# Slc27a2, Long-chain fatty acid transport protein 2 in Rattus norvegicus

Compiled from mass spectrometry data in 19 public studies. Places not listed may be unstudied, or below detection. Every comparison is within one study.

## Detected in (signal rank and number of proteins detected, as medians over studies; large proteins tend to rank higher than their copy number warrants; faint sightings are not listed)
* kidney tubules  rank 330 of 5900 (1 study)
* liver  rank 280 of 3000 (14 studies, middle half 230 to 390)
* glomerulus  rank 580 of 6200 (1 study)
* primary hepatocytes  rank 510 of 2200 (1 study)
* kidney  rank 790 of 2900 (5 studies, 640 to 1100)
* lateral septum  rank 2600 of 3800 (1 study)

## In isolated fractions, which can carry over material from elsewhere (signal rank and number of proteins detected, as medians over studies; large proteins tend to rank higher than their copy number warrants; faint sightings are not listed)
* liver, microsomes  rank 220 of 5400 (1 study)

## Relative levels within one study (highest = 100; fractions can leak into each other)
* liver 100, kidney 46
* kidney 100, lung 6

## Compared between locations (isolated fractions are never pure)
* Rattus norvegicus | brain vs liver | quantified only in liver (n=3)
* Rattus norvegicus | kidney vs liver | 2.1x lower (n=3)
* Rattus norvegicus | tubules vs glomeruli, after ex vivo perifusion | 2.4x higher (n=3)
* Rattus norvegicus | liver vs brain | 5.3x higher (n=8, technical repeats)
* Rattus norvegicus | lung vs kidney | 18x lower (n=4)
* Rattus norvegicus | testis vs kidney | quantified only in kidney (n=4)
* Rattus norvegicus | testis vs liver | quantified only in liver (n=3)